**BT_4117 Cell wall-active antibiotics response LiaF-like C-terminal domain-containing protein, Bacteroides thetaiotaomicron [Q8A0A4]**

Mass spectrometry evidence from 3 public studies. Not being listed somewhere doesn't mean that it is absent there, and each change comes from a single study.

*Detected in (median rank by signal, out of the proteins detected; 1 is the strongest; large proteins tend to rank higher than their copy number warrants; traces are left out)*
cultured cells | rank 1300 of 2100 (2 studies, 1100 to 1400)
cultured cells (Bacteroides thetaiotaomicron with Agathobacter rectalis) | rank 1300 of 2000 (1 study)

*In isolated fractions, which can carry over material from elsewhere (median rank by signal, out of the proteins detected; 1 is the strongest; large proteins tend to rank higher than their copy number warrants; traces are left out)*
cultured cells, membranes | rank 650 of 3200 (1 study)